PA3734 – Poly(ethylene terephthalate) hydrolase in Pseudomonas aeruginosa

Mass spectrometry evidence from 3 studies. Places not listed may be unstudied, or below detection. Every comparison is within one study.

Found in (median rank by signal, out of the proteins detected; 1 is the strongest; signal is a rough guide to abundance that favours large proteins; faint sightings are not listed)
  cultured cells: #2100 of 4000 (2 studies, 1600 to 2600)

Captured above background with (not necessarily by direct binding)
  streptavidin enrichments of D3 probe-labelled proteins from Pseudomonas aeruginosa PAO1 cells; 20 µM D3 probe enrichment vs DMSO: 4.7x (n=4)
  streptavidin enrichments of D3 probe-labelled proteins from Pseudomonas aeruginosa PAO1 cells; 50 µM D3 probe enrichment vs DMSO: 11x (n=4)
  streptavidin enrichments of D3 probe-labelled proteins from Pseudomonas aeruginosa PAO1 cells; 100 µM D3 probe enrichment vs DMSO: 28x (n=4)
  streptavidin enrichments of D3 probe-labelled proteins from Pseudomonas aeruginosa PAO1 cells; 10 µM D3 probe enrichment vs DMSO: 14x (n=4)